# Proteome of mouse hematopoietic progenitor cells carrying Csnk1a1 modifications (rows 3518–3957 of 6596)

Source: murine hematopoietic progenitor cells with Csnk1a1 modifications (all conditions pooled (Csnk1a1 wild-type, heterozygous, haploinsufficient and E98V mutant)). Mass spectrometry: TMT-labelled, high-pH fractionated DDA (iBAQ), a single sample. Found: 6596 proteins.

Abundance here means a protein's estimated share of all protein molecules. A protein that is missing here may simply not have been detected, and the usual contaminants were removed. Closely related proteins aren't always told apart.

Exoc8: 11 ppm; Rif1: 11 ppm; Clk3: 11 ppm; Efl1: 11 ppm; Cdk17: 11 ppm; Stam: 11 ppm; Dck: 11 ppm; Spi1: 11 ppm; Nudcd3: 11 ppm; Ate1: 11 ppm; Nek7: 11 ppm; Zfp36l2: 11 ppm; Ints7: 11 ppm; Lrch4: 11 ppm; Ints8: 11 ppm; Stau1: 11 ppm.
Dnajb12: 11 ppm; Gemin6: 11 ppm; Kif23: 11 ppm; Ahctf1: 11 ppm; Macrod1: 11 ppm; Kntc1: 11 ppm; Sumf2: 11 ppm; Stx5: 11 ppm; Mtif2: 11 ppm; Sra1: 11 ppm; Lss: 11 ppm; Ccnh: 11 ppm; Eps15l1: 11 ppm; Dtnbp1: 11 ppm; Mapk8: 11 ppm; Coq6: 11 ppm.
Flt3lg: 11 ppm; Tmem59: 11 ppm; Tmed3: 11 ppm; Atad2b: 11 ppm; Vps35l: 11 ppm; Hras: 11 ppm; Lsm5: 11 ppm; Ubap2: 11 ppm; Dennd10: 11 ppm; Itpr1: 11 ppm; Ift22: 11 ppm; Niban2: 11 ppm; H2-M3: 11 ppm; Dguok: 11 ppm; Spin1: 11 ppm; Nme3: 11 ppm.
Hdac3: 11 ppm; Bloc1s5: 11 ppm; Nubpl: 11 ppm; Rbm19: 11 ppm; Gnpat: 11 ppm; Mob3a: 11 ppm; Aspscr1: 11 ppm; Cdca7l: 11 ppm; Ppp1r18: 11 ppm; Smap2: 11 ppm; Scyl1: 11 ppm; Gnaq: 11 ppm; Pmf1: 11 ppm; Eif2b5: 11 ppm; Ddx10: 11 ppm; Cox16: 11 ppm.
Cryz: 11 ppm; Wdr70: 11 ppm; Tyrobp: 11 ppm; Map4k1: 11 ppm; Rnf126: 11 ppm; Sde2: 11 ppm; Ranbp9: 11 ppm; Tox4: 11 ppm; Itpk1: 11 ppm; Slc38a10: 11 ppm; Serinc1: 11 ppm; Bpnt1: 11 ppm; Nelfe: 11 ppm; Helb: 11 ppm; Them6: 11 ppm; Racgap1: 11 ppm.
Elp4: 11 ppm; Ramp1: 11 ppm; Cnot2: 11 ppm; Tipin: 11 ppm; Prkab1: 11 ppm; Timm10b: 11 ppm; Eea1: 11 ppm; Noa1: 11 ppm; Spg7: 11 ppm; Arln: 11 ppm; Trpv2: 11 ppm; Sike1: 11 ppm; Myd88: 11 ppm; Ifi204: 11 ppm; Fastkd2: 11 ppm; Srek1ip1: 11 ppm.
Dpagt1: 11 ppm; Zmynd8: 11 ppm; Apaf1: 11 ppm; Mrpl10: 11 ppm; Sco1: 11 ppm; Zdhhc20: 11 ppm; Dhx38: 11 ppm; Sephs2: 11 ppm; Armcx3: 11 ppm; Abcb6: 11 ppm; Rab22a: 11 ppm; Gemin2: 11 ppm; Lrrc8c: 11 ppm; Morf4l2: 10 ppm; Sinhcaf: 10 ppm; Acsf2: 10 ppm.
Gnpda1: 10 ppm; Xpc: 10 ppm; Esf1: 10 ppm; Tdrkh: 10 ppm; Bckdhb: 10 ppm; Txndc9: 10 ppm; Vps16: 10 ppm; Ccdc134: 10 ppm; Eif2b4: 10 ppm; Cdkn2c: 10 ppm; Znf512: 10 ppm; Ehmt1: 10 ppm; Vars2: 10 ppm; Upf3b: 10 ppm; Tex264: 10 ppm; Mdc1: 10 ppm.
Pole2: 10 ppm; Ercc2: 10 ppm; Prss34: 10 ppm; Ergic3: 10 ppm; Gpkow: 10 ppm; Hmgn1: 10 ppm; Zdhhc13: 10 ppm; Anapc4: 10 ppm; Ubald1: 10 ppm; Dnajc15: 10 ppm; Herc4: 10 ppm; Mipep: 10 ppm; Dock7: 10 ppm; Lztfl1: 10 ppm; Abhd14b: 10 ppm; Trappc8: 10 ppm.
Pdxp: 10 ppm; Tubgcp2: 10 ppm; Csnk1e: 10 ppm; Eri3: 10 ppm; Brms1: 10 ppm; Snx30: 10 ppm; Gins4: 10 ppm; Cpox: 10 ppm; Ncapd3: 10 ppm; Cdyl: 10 ppm; Kct2: 10 ppm; Ehmt2: 10 ppm; Smim7: 10 ppm; Orc2: 10 ppm; Pbxip1: 10 ppm; Dnajb2: 10 ppm.
Mlh1: 10 ppm; Echdc1: 10 ppm; Eef1akmt1: 10 ppm; Nle1: 10 ppm; Ss18: 10 ppm; Nop53: 10 ppm; Vps33b: 10 ppm; Gimap9: 10 ppm; Kifbp: 10 ppm; Ctdsp1: 10 ppm; Nkap: 10 ppm; Zfp362: 10 ppm; Rabgap1: 10 ppm; Trrap: 10 ppm; Endog: 10 ppm; Tmem192: 10 ppm.
Etnk1: 10 ppm; Orc5: 10 ppm; Pdp1: 10 ppm; Vps37c: 10 ppm; Adipor2: 10 ppm; Fadd: 9.9 ppm; Ankrd28: 9.9 ppm; Ndufaf6: 9.9 ppm; Ankhd1: 9.9 ppm; Tab1: 9.9 ppm; Polr1f: 9.9 ppm; Orai2: 9.9 ppm; Ovca2: 9.9 ppm; Scarb1: 9.9 ppm; Clasp1: 9.9 ppm; Inpp5b: 9.9 ppm.
Gtf3c1: 9.9 ppm; Ddx31: 9.9 ppm; Chek1: 9.9 ppm; Nagpa: 9.9 ppm; Pik3c3: 9.9 ppm; Cwf19l1: 9.9 ppm; Ldb1: 9.9 ppm; Med11: 9.9 ppm; Klc1: 9.9 ppm; Abcb8: 9.8 ppm; Prc1: 9.8 ppm; Rnf141: 9.8 ppm; Hsf1: 9.8 ppm; Zfp607a: 9.8 ppm; Emilin1: 9.8 ppm; Lrmda: 9.8 ppm.
Cebpb: 9.8 ppm; Cacul1: 9.8 ppm; Mff: 9.8 ppm; Slc35a1: 9.8 ppm; Nsmce2: 9.8 ppm; Terf2: 9.8 ppm; Mef2d: 9.8 ppm; Tars3: 9.8 ppm; Stx17: 9.8 ppm; Rbbp6: 9.8 ppm; Phax: 9.7 ppm; St3gal1: 9.7 ppm; Tmem186: 9.7 ppm; Mtnd5: 9.7 ppm; Cactin: 9.7 ppm; Angpt1: 9.7 ppm.
Prkca: 9.7 ppm; Akr1c6: 9.7 ppm; Mgat2: 9.7 ppm; Nbeal2: 9.7 ppm; Fkbp11: 9.7 ppm; Thap11: 9.7 ppm; Ralgapa1: 9.7 ppm; Crk: 9.7 ppm; B3GNT2: 9.6 ppm; Acot8: 9.6 ppm; Nudt19: 9.6 ppm; Commd9: 9.6 ppm; Rrp15: 9.6 ppm; Nudt9: 9.6 ppm; Mrps18b: 9.6 ppm; Raf1: 9.6 ppm.
Lsm14b: 9.6 ppm; Ubxn6: 9.6 ppm; Prcc: 9.6 ppm; Mtres1: 9.6 ppm; Cfap410: 9.6 ppm; Lman2l: 9.6 ppm; Trip12: 9.5 ppm; Nars2: 9.5 ppm; Wls: 9.5 ppm; Ap1s2: 9.5 ppm; Ccdc90b: 9.5 ppm; Foxred1: 9.5 ppm; rp9: 9.5 ppm; Slc2a3: 9.5 ppm; Ppp1r10: 9.5 ppm; Gtf3c6: 9.5 ppm.
Smn1: 9.5 ppm; Incenp: 9.5 ppm; Gle1: 9.5 ppm; Gbf1: 9.5 ppm; Cuedc2: 9.5 ppm; Gimap5: 9.5 ppm; Znf638: 9.5 ppm; Cxxc1: 9.4 ppm; Cox7a2l: 9.4 ppm; Orc3: 9.4 ppm; Ints5: 9.4 ppm; Fip1l1: 9.4 ppm; Rbms1: 9.4 ppm; Cd84: 9.4 ppm; Slc30a5: 9.4 ppm; Cnot6l: 9.4 ppm.
Macf1: 9.4 ppm; Ergic2: 9.4 ppm; Gltp: 9.4 ppm; Mrpl32: 9.4 ppm; Dnajb4: 9.4 ppm; Ormdl1: 9.4 ppm; Hmox1: 9.4 ppm; Scaf11: 9.4 ppm; Naa30: 9.4 ppm; Eif2d: 9.3 ppm; Phf10: 9.3 ppm; Map3k20: 9.3 ppm; Lgmn: 9.3 ppm; Fars2: 9.3 ppm; Agfg1: 9.3 ppm; Ncapg2: 9.3 ppm.
Polr1b: 9.3 ppm; Txndc15: 9.3 ppm; Msto1: 9.2 ppm; Cog4: 9.2 ppm; Chd2: 9.2 ppm; Stk16: 9.2 ppm; Ints12: 9.2 ppm; Kif13b: 9.2 ppm; Ccnk: 9.2 ppm; Prkd2: 9.2 ppm; Slc9a9: 9.2 ppm; Parl: 9.2 ppm; Elf2: 9.2 ppm; Vrk3: 9.2 ppm; Fcho1: 9.1 ppm; Ncaph2: 9.1 ppm.
Polr1g: 9.1 ppm; Tgoln1/Tgoln2: 9.1 ppm; Alg11: 9.1 ppm; Xrcc1: 9.1 ppm; Znf830: 9.1 ppm; Ube2c: 9.1 ppm; Pdcd2: 9.1 ppm; Usp8: 9.1 ppm; Alkbh7: 9.1 ppm; Orai1: 9.1 ppm; Dnaaf10: 9 ppm; Cfap20: 9 ppm; Zcchc8: 9 ppm; Pnisr: 9 ppm; Nol10: 9 ppm; Akt2: 9 ppm.
Recql5: 9 ppm; Wdr6: 9 ppm; Babam2: 9 ppm; Slc16a3: 9 ppm; Ints2: 8.9 ppm; Casp7: 8.9 ppm; Sdc4: 8.9 ppm; Arfip1: 8.9 ppm; Reep4: 8.9 ppm; Mpdu1: 8.9 ppm; Tmem87a: 8.9 ppm; Akap10: 8.9 ppm; Q80X32 (UPF0461 protein C5orf24 homolog): 8.9 ppm; Pi4ka: 8.9 ppm; Vps26c: 8.9 ppm; Mnat1: 8.8 ppm.
Kdm3b: 8.8 ppm; Arhgap9: 8.8 ppm; Ppp1r14c: 8.8 ppm; Cyth1: 8.8 ppm; Grk6: 8.8 ppm; Scrib: 8.8 ppm; Gmppa: 8.8 ppm; Tceanc2: 8.8 ppm; Pole: 8.8 ppm; Ubash3a: 8.8 ppm; Wdr33: 8.8 ppm; Strn4: 8.8 ppm; Alg9: 8.7 ppm; Wipf1: 8.7 ppm; DSCC1: 8.7 ppm; Abcc1: 8.7 ppm.
Cdc45: 8.7 ppm; Fcgr3: 8.7 ppm; Ankrd17: 8.7 ppm; Ube2s: 8.7 ppm; Toe1: 8.7 ppm; Cr1l: 8.7 ppm; Slc7a6: 8.7 ppm; Utp23: 8.7 ppm; Cdk5: 8.6 ppm; Peds1: 8.6 ppm; Dctn4: 8.6 ppm; Foxk2: 8.6 ppm; Tut1: 8.6 ppm; Renbp: 8.6 ppm; Cox10: 8.6 ppm; Prex1: 8.6 ppm.
Ltv1: 8.6 ppm; Ralbp1: 8.6 ppm; Med20: 8.6 ppm; Isg20l2: 8.5 ppm; Parp2: 8.5 ppm; Capn2: 8.5 ppm; Eml3: 8.5 ppm; Paxbp1: 8.5 ppm; Prkrip1: 8.5 ppm; Ccnb2: 8.5 ppm; Rtf2: 8.5 ppm; Ccdc69: 8.5 ppm; Ddx24: 8.5 ppm; Mavs: 8.5 ppm; Dok1: 8.5 ppm; Cmc1: 8.5 ppm.
Gnpda2: 8.5 ppm; Ing2: 8.5 ppm; Tgm2: 8.5 ppm; Smad4: 8.4 ppm; Git1: 8.4 ppm; Matk: 8.4 ppm; Slc30a9: 8.4 ppm; Cog5: 8.4 ppm; Dnmt3a: 8.4 ppm; Sbno1: 8.4 ppm; Rusf1: 8.4 ppm; Acox1: 8.4 ppm; Tor1b: 8.4 ppm; Znf146: 8.4 ppm; Slu7: 8.4 ppm; Skic3: 8.4 ppm.
Bet1l: 8.4 ppm; Limch1: 8.4 ppm; Scrn2: 8.4 ppm; Mgme1: 8.4 ppm; Slc43a3: 8.3 ppm; Tiprl: 8.3 ppm; Atpaf1: 8.3 ppm; Ogfod1: 8.3 ppm; Gsk3b: 8.3 ppm; Mark3: 8.3 ppm; Hsd17b7: 8.3 ppm; Slbp: 8.3 ppm; Akap12: 8.3 ppm; Riok3: 8.3 ppm; Ngdn: 8.3 ppm; Ylpm1: 8.3 ppm.
Gemin4: 8.3 ppm; Orc4: 8.3 ppm; Dffa: 8.3 ppm; Cbx8: 8.3 ppm; Rbm7: 8.3 ppm; Vipas39: 8.2 ppm; Utp25: 8.2 ppm; Bicd2: 8.2 ppm; Igll1: 8.2 ppm; Tbc1d13: 8.2 ppm; Cfap418: 8.2 ppm; Akap13: 8.2 ppm; Lpcat2: 8.2 ppm; Cpsf4: 8.2 ppm; Lyset: 8.2 ppm; Phf8: 8.2 ppm.
Ivns1abp: 8.1 ppm; Haus1: 8.1 ppm; Pgs1: 8.1 ppm; Ints10: 8.1 ppm; Cmc2: 8.1 ppm; Uri1: 8.1 ppm; Malsu1: 8.1 ppm; Nhlrc2: 8.1 ppm.